Title: Newly synthesized proteins captured by AHA click chemistry from Arabidopsis thaliana seedlings, compared with a no-AHA streptavidin bead control [1-150 of 300]

Whole Arabidopsis seedlings in liquid half-strength MS medium were given a short pulse of L-azidohomoalanine (AHA), a methionine analogue that ribosomes build into proteins made during the labelling window, and then left for a few hours for it to be incorporated. Proteins in the seedling extract were joined to biotin by copper-catalysed click chemistry and captured on streptavidin beads. Seedlings never given AHA went through the same capture, so proteins that stick to the beads without a label show up on both sides. Proteins higher with AHA are therefore the ones newly made and captured, not ones that are more abundant in the plant.

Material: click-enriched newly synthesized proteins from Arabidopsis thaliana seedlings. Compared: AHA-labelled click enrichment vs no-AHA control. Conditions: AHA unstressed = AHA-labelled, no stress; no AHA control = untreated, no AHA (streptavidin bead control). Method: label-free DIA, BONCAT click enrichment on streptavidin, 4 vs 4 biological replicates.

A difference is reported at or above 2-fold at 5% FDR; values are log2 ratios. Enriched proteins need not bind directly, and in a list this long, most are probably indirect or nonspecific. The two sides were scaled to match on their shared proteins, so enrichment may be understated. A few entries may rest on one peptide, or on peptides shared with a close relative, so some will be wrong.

Of 3185 proteins tested, 300 were enriched.

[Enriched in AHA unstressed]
Protein indeterminate-domain 7 (IDD7/IDD5/IDD11) [Q8H1F5]: +4.0, 4/4 agree, q=0.007; Receptor protein kinase TMK1 (TMK1) [P43298]: +3.2, 4/4 agree, q=0.002; Proline dehydrogenase 1, mitochondrial (POX1) [P92983]: +3.2, 4/4 agree, q=0.0009; Casparian strip membrane protein 2 (CASP2) [Q9CAX3]: +3.1, 3/3 agree, q=0.01; aluminum induced protein with YGL and LRDR motifs (At3g15450) [AT3G15450]: +3.0, 4/4 agree, q=6e-06; Phenylalanine ammonia-lyase 1 (PAL1) [P35510]: +2.8, 4/4 agree, q=0.003; Auxin efflux carrier component 3 (PIN3) [Q9S7Z8]: +2.7, 4/4 agree, q=0.03; Nitrate reductase [NADH] 2 (NIA2) [P11035]: +2.7, 4/4 agree, q=2e-06; Berberine bridge enzyme-like 11 (At1g30730) [Q9SA88]: +2.7, 4/4 agree, q=0.001; Magnesium-chelatase subunit ChlH, chloroplastic (CHLH) [Q9FNB0]: +2.7, 4/4 agree, q=0.05; Eukaryotic aspartyl protease family protein (At1g66180) [AT1G66180]: +2.6, 4/4 agree, q=3e-05; Probable alpha,alpha-trehalose-phosphate synthase [UDP-forming] 10 (TPS10) [O80738]: +2.6, 4/4 agree, q=0.0006; Calmodulin-like protein 12 (CML12) [P25071]: +2.6, 4/4 agree, q=0.0006; Major facilitator superfamily protein (At5g14120) [AT5G14120]: +2.6, 4/4 agree, q=6e-06; Xyloglucan endotransglucosylase/hydrolase protein 24 (XTH24) [P24806]: +2.6, 4/4 agree, q=1e-05; Palmitoyl-monogalactosyldiacylglycerol delta-7 desaturase, chloroplastic (ADS3) [Q949X0]: +2.5, 4/4 agree, q=0.004; Cryptochrome-2 (CRY2) [Q96524]: +2.5, 4/4 agree, q=0.002; Nitrate reductase [NADH] 1 (NIA1) [P11832]: +2.5, 4/4 agree, q=0.0001; Alanine--glyoxylate aminotransferase 2 homolog 2, mitochondrial (AGT3) [Q94AL9]: +2.5, 4/4 agree, q=0.0006; Root phototropism protein 2 (RPT2) [Q682S0]: +2.5, 4/4 agree, q=2e-05; E3 ubiquitin-protein ligase KEG (KEG) [Q9FY48]: +2.4, 4/4 agree, q=0.007; SEC14 cytosolic factor family protein / phosphoglyceride transfer family protein (At4g35750) [AT4G35750]: +2.4, 4/4 agree, q=0.001; 3beta,22alpha-dihydroxysteroid 3-dehydrogenase (CYP90A1) [Q42569]: +2.4, 4/4 agree, q=0.001.
Probable pectin methyltransferase QUA2 (QUA2) [Q9C9Q8]: +2.4, 4/4 agree, q=0.006; Cellulose synthase A catalytic subunit 1 [UDP-forming] (CESA1) [O48946]: +2.4, 4/4 agree, q=0.002; Calmodulin-binding protein 60 C (CBP60C) [C0SV51]: +2.3, 4/4 agree, q=0.008; Chaperone protein ClpD, chloroplastic (CLPD) [P42762]: +2.3, 4/4 agree, q=2e-05; DEAD-box ATP-dependent RNA helicase 24 (RH24) [O22907]: +2.3, 4/4 agree, q=0.002; 2-oxoisovalerate dehydrogenase subunit alpha 1, mitochondrial (At1g21400) [Q9LPL5]: +2.3, 4/4 agree, q=3e-05; Berberine bridge enzyme-like 10 (At1g30720) [Q9SA87]: +2.3, 4/4 agree, q=6e-05; Pentatricopeptide repeat-containing protein At5g46580, chloroplastic (At5g46580) [Q9LS25]: +2.3, 4/4 agree, q=0.002; Polyadenylate-binding protein-interacting protein 11 (CID11) [Q9LPI5]: +2.3, 4/4 agree, q=0.002; AAA-type ATPase family protein (At1g02890) [AT1G02890]: +2.2, 4/4 agree, q=0.002; Sphingosine-1-phosphate lyase (DPL1) [Q9C509]: +2.2, 4/4 agree, q=0.01; Dormancy-associated protein 1 (DRM1) [B9DGG8]: +2.1, 4/4 agree, q=0.05; Peroxidase 59 (PER59) [Q39034]: +2.1, 4/4 agree, q=0.007; Probable galactinol--sucrose galactosyltransferase 2 (RFS2) [Q94A08]: +2.1, 4/4 agree, q=0.0002; 1-deoxy-D-xylulose-5-phosphate synthase, chloroplastic (DXS) [Q38854]: +2.1, 4/4 agree, q=6e-05; Endoglucanase 25 (KOR) [Q38890]: +2.1, 4/4 agree, q=0.003; Mitogen-activated protein kinase 15 (MPK15) [Q9C9U4]: +2.1, 4/4 agree, q=0.009; DNA-directed RNA polymerase II subunit RPB1 (NRPB1) [P18616]: +2.1, 4/4 agree, q=0.0004; Acetolactate synthase, chloroplastic (ALS) [P17597]: +2.0, 4/4 agree, q=2e-05; Probable methyltransferase PMT2 (At1g26850) [B9DFI7]: +2.0, 4/4 agree, q=0.0008; Putative glutamine amidotransferase GAT1_2.1 (GAT1_2.1) [Q8H0Z4]: +2.0, 4/4 agree, q=0.002; CRM-domain containing factor CFM3A, chloroplastic/mitochondrial (CFM3A/CFM3B) [F4J2U9]: +2.0, 4/4 agree, q=0.006; 3-ketoacyl-CoA synthase 19 (KCS19) [Q9LZ72]: +2.0, 4/4 agree, q=0.001.
Probable galactinol--sucrose galactosyltransferase 6 (RFS6) [Q8RX87]: +2.0, 4/4 agree, q=9e-06; Probable alpha,alpha-trehalose-phosphate synthase [UDP-forming] 8 (TPS8) [Q0WUI9]: +2.0, 4/4 agree, q=0.0003; Branched-chain-amino-acid aminotransferase 2, chloroplastic (BCAT2) [Q9M439]: +2.0, 4/4 agree, q=0.002; Elongation factor G-1, mitochondrial (MEFG1/MEFG2) [Q9C641]: +1.9, 4/4 agree, q=0.002; Autophagy-related protein 8e (ATG8E/ATG8F/ATG8A) [Q8S926]: +1.9, 4/4 agree, q=0.04; Beta-galactosidase 4 (BGAL4) [Q9SCV8]: +1.9, 4/4 agree, q=0.0004; DNAJ heat shock family protein (At4g28480) [AT4G28480]: +1.9, 4/4 agree, q=0.02; Beta-galactosidase 1 (BGAL1) [Q9SCW1]: +1.9, 4/4 agree, q=3e-05; 3-ketoacyl-CoA synthase 10 (FDH) [Q570B4]: +1.9, 4/4 agree, q=0.0002; Xyloglucan endotransglucosylase/hydrolase protein 31 (XTH31) [P93046]: +1.9, 4/4 agree, q=0.01; Heat shock protein 90-1 (HSP90-1) [P27323]: +1.9, 4/4 agree, q=0.0009; Mitochondrial uncoupling protein 5 (PUMP5) [Q9SJY5]: +1.8, 4/4 agree, q=0.02; ABC transporter C family member 13 (ABCC13) [Q9SKX0]: +1.8, 4/4 agree, q=0.005; Berberine bridge enzyme-like 22 (FAD-OXR) [Q9SUC6]: +1.8, 4/4 agree, q=3e-05; Peroxidase 21 (PER21) [Q42580]: +1.8, 4/4 agree, q=0.009; Sugar transporter ERD6 (ERD6) [O04036]: +1.8, 4/4 agree, q=0.0009; Probable choline kinase 1 (CK1) [Q9M9H6]: +1.8, 4/4 agree, q=0.01; Berberine bridge enzyme-like 8 (At1g30700) [Q9SA85]: +1.8, 4/4 agree, q=0.0009; MDIS1-interacting receptor like kinase 2 (MIK2) [Q8VZG8]: +1.8, 4/4 agree, q=0.001; P-loop containing nucleoside triphosphate hydrolases superfamily protein (At5g53540) [AT5G53540]: +1.8, 4/4 agree, q=0.004; phospholipase-like protein (PEARLI 4) family protein (AT4G38550): +1.8, 4/4 agree, q=0.009; L-gulonolactone oxidase 2 (GULLO2) [Q6NQ66]: +1.8, 4/4 agree, q=0.02; Metal tolerance protein 12 (MTP12) [Q9SI03]: +1.8, 4/4 agree, q=0.05.
Cellulose synthase A catalytic subunit 3 [UDP-forming] (CESA3) [Q941L0]: +1.8, 4/4 agree, q=0.005; Auxin transport protein BIG (BIG) [Q9SRU2]: +1.7, 4/4 agree, q=0.005; Rhodanese-like domain-containing protein 15, chloroplastic (STR15) [Q38853]: +1.7, 4/4 agree, q=0.0005; Shikimate kinase 2, chloroplastic (SK2) [Q8GY88]: +1.7, 4/4 agree, q=0.02; Cullin-4 (CUL4) [Q8LGH4]: +1.7, 4/4 agree, q=0.004; Probable beta-D-xylosidase 2 (BXL2) [Q94KD8]: +1.7, 4/4 agree, q=0.05.

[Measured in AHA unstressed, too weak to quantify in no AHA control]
Sulfate transporter 1.2 (SULTR1;2) [Q9MAX3]: 4/4 replicates; Senescence-associated protein AAF, chloroplastic (AAF) [Q9C8Y4]: 4/4 replicates; Mannosyl-oligosaccharide glucosidase GCS1 (GCS1) [F4HTM3]: 4/4 replicates; CRS1 / YhbY (CRM) domain-containing protein (At3g18390) [AT3G18390]: 4/4 replicates; Glyoxylase I 4 (GLYI4) [Q9XI31]: 4/4 replicates; Uncharacterized protein At3g06530 (At3g06530) [Q9C8Z4]: 4/4 replicates; Phytoene synthase 1, chloroplastic (PSY1) [P37271]: 4/4 replicates; Thioredoxin domain-containing protein 9 homolog (At2g18990) [O64628]: 4/4 replicates; UDP-glycosyltransferase 72E1 (UGT72E1) [Q94A84]: 4/4 replicates; ABC transporter B family member 21 (ABCB21) [Q9M1Q9]: 4/4 replicates; Cytochrome P450 72A15 (CYP72A15) [Q9LUC5]: 4/4 replicates; Squalene epoxidase 3 (SQE3) [Q8VYH2]: 4/4 replicates; Protein NLP7 (NLP7) [Q84TH9]: 4/4 replicates; Scarecrow-like protein 14 (SCL14/SCL33) [Q9XE58]: 4/4 replicates; ACT domain-containing protein ACR5 (ACR5) [Q9ZPQ8]: 4/4 replicates; Duplicated homeodomain-like superfamily protein (AT5G04760.1): 4/4 replicates; Scarecrow-like protein 30 (SCL30) [Q9SNB8]: 4/4 replicates.
BTB/POZ and TAZ domain-containing protein 2 (BT2) [Q94BN0]: 4/4 replicates; ATP-dependent zinc metalloprotease FTSH 4, mitochondrial (FTSH4) [O80983]: 4/4 replicates; Mannosyl-oligosaccharide 1,2-alpha-mannosidase MNS3 (MNS3) [Q93Y37]: 4/4 replicates; ETHYLENE INSENSITIVE 3-like 1 protein (EIL1/EIN3) [Q9SLH0]: 4/4 replicates; Probable glycosyltransferase STELLO1 (STL1/STL2) [O22943]: 4/4 replicates; WRKY transcription factor 6 (WRKY6) [Q9C519]: 4/4 replicates; ABC transporter B family member 6 (ABCB6/ABCB18) [Q8LPT1]: 4/4 replicates; P-loop containing nucleoside triphosphate hydrolases superfamily protein (AT4G28000): 4/4 replicates; Cysteine/Histidine-rich C1 domain family protein (At2g44370) [AT2G44370]: 4/4 replicates; Auxin response factor 7 (ARF7) [P93022]: 4/4 replicates; Chromatin-remodeling ATPase INO80 (INO80) [Q8RXS6]: 4/4 replicates; HXXXD-type acyl-transferase family protein (At2g39980) [AT2G39980]: 4/4 replicates; Cellulose synthase-like protein D3 (CSLD3/CSLD2) [Q9M9M4]: 4/4 replicates; Nematode resistance protein-like HSPRO2 (HSPRO2) [O04203]: 4/4 replicates; Inorganic phosphate transporter 1-1 (PHT1-1/PHT1-2) [Q8VYM2]: 4/4 replicates; Transducin family protein / WD-40 repeat family protein (AT3G26480): 4/4 replicates; Cytochrome P450 71B29 (CYP71B29) [Q9SAE4]: 4/4 replicates.
KH domain-containing protein At4g26480 (At4g26480/At5g56140) [Q0WLR1]: 4/4 replicates; Polyamine oxidase 2 (PAO2/PAO3) [Q9SKX5]: 4/4 replicates; Inositol oxygenase 2 (MIOX2) [O82200]: 4/4 replicates; PLATZ transcription factor family protein (AT1G32700): 4/4 replicates; Beta-glucosidase 30 (BGLU30) [Q9M1C9]: 4/4 replicates; Fatty acyl-CoA reductase 1 (FAR1) [Q39152]: 4/4 replicates; Protein TRANSPARENT TESTA 9 (TT9) [Q8W4P9]: 4/4 replicates; Rho GTPase-activating protein 6 (ROPGAP6/ROPGAP7) [Q9FMP8]: 4/4 replicates; T-complex protein 11 (AT4G09150): 4/4 replicates; PLATZ transcription factor family protein (AT1G21000): 4/4 replicates; RNA polymerase sigma factor sigE, chloroplastic/mitochondrial (SIGE) [Q9ZNX9]: 4/4 replicates; Putative serine esterase family protein (AT1G09980): 4/4 replicates; Polyketide cyclase/dehydrase and lipid transport superfamily protein (AT3G13062): 4/4 replicates; Putative 1-phosphatidylinositol-3-phosphate 5-kinase FAB1C (FAB1C) [Q9SSJ8]: 4/4 replicates; Octicosapeptide/Phox/Bem1p family protein (AT3G26510): 4/4 replicates; Uncharacterized aarF domain-containing protein kinase At5g05200, chloroplastic (At5g05200) [Q9ASX5]: 4/4 replicates; AP2/ERF and B3 domain-containing transcription repressor TEM1 (TEM1) [Q9C6M5]: 4/4 replicates.
hypothetical protein (AT3G49490.1): 4/4 replicates; Protein NRT1/ PTR FAMILY 2.9 (NPF2.9) [Q9M9V7]: 4/4 replicates; Arogenate dehydratase/prephenate dehydratase 6, chloroplastic (ADT6/ADT3) [Q9SGD6]: 4/4 replicates; RNA polymerase II transcriptional coactivator KELP (KELP) [O65155]: 4/4 replicates; putative type 1 membrane protein (AT3G24160.1): 4/4 replicates; GRIP/coiled-coil protein%2C putative (DUF1664) (At1g27000) [AT1G27000]: 4/4 replicates; Protein PAL OF QUIRKY (POQ) [Q9LF06]: 4/4 replicates; Protein STRICTOSIDINE SYNTHASE-LIKE 12 (SSL12) [P94111]: 4/4 replicates; Leucine-rich repeat protein kinase family protein (At1g04210) [AT1G04210]: 4/4 replicates; Homeodomain-like superfamily protein (AT1G74840): 4/4 replicates; IQ domain-containing protein IQM4 (IQM4/IQM1) [O64851]: 4/4 replicates; Protein SUPPRESSOR OF npr1-1, CONSTITUTIVE 1 (SNC1) [O23530]: 4/4 replicates; Ypt/Rab-GAP domain of gyp1p superfamily protein (AT4G29950): 4/4 replicates; Protein BIG GRAIN 1-like E (At1g69160) [Q93Z37]: 4/4 replicates; 3-ketoacyl-CoA synthase 1 (KCS1) [Q9MAM3]: 4/4 replicates; Scarecrow-like protein 1 (SCL1) [Q9SDQ3]: 4/4 replicates; F-box/kelch-repeat protein At1g15670 (At1g15670) [Q9LMR5]: 4/4 replicates.
T-complex protein 11 (At1g22930) [AT1G22930]: 4/4 replicates; UDP-glycosyltransferase 76E4 (UGT76E4) [Q9STE3]: 4/4 replicates; Uncharacterized protein (At4g39675) [AT4G39675]: 4/4 replicates; Auxin response factor 6 (ARF6) [Q9ZTX8]: 4/4 replicates; Probable calcium-binding protein CML35 (CML35) [P30188]: 4/4 replicates; Protein kinase family protein (AT5G09890): 4/4 replicates; Protein RECOGNITION OF PERONOSPORA PARASITICA 7 (RPP7) [Q8W3K0]: 4/4 replicates.

Many of the most enriched proteins have tightly regulated synthesis, including the transcription factor IDD7, the receptor kinase TMK1, the auxin efflux carrier PIN3, both nitrate reductases (NIA1, NIA2) and cellulose synthase CESA1. Histones and ribosomal proteins tend to come out slightly lower as a group, which fits their binding to the beads without a label. Proline dehydrogenase POX1 is strongly labelled, probably because the seedlings had recently been moved into liquid medium, a low-osmotic condition known to induce it.